Title: Ireb2 (Iron-responsive element-binding protein 2) in Rattus norvegicus

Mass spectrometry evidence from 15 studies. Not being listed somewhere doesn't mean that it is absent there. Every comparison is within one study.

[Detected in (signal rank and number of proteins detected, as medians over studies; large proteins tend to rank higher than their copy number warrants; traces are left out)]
cardiomyocytes	rank 1900 of 5500 (1 study)
liver	rank 2700 of 5600 (2 studies, 950 to 4400)
R28 cells	rank 2400 of 4200 (1 study)
oligodendrocyte precursor cells	rank 2200 of 3400 (1 study)
kidney	rank 3800 of 7600 (2 studies, 2400 to 5200)
neurointermediate lobe of pituitary	rank 4100 of 7800 (1 study)
NR8383 cells	rank 4000 of 6000 (1 study)
heart primordium	rank 5000 of 7200 (1 study)

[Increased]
angiotumoroids of primary rat breast tumor cells co-cultured with adipose-derived microvascular fragments in low-attachment culture vs spheroids of rat adipose-derived microvascular fragments grown in low-attachment culture; angiotumoroid (tumor cells plus microvascular fragments) vs microvascular fragment spheroid: 6.4× (n=4)
membrane-enriched fraction of rat L6 myoblast cell line differentiated into myotubes; 3 days of differentiation vs undifferentiated myoblasts: 1.5× (n=3)
membrane-enriched fraction of rat L6 myoblast cell line differentiated into myotubes; 7-day myotubes vs undifferentiated myoblasts: 1.6× (n=3)
rat PC12 cells (total cell lysate); ATG5 knockout vs wild type: 5.5× (n=3)
primary cells from DMBA-induced mammary tumours of female Wistar rats, expanded in culture; 3D spheroid culture vs 2D monolayer culture: 2× (n=5)

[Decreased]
rat INS-1E insulinoma cells; thapsigargin 200 nM (16 h) vs untreated: 2.1× (n=2)
rat INS-1E insulinoma cells; thapsigargin 200 nM (24 h) vs untreated: 2.8× (n=2)

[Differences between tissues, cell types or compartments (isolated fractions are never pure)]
Rattus norvegicus INS-1E cells; cytoplasm vs total lysate: 2.4× higher (n=3)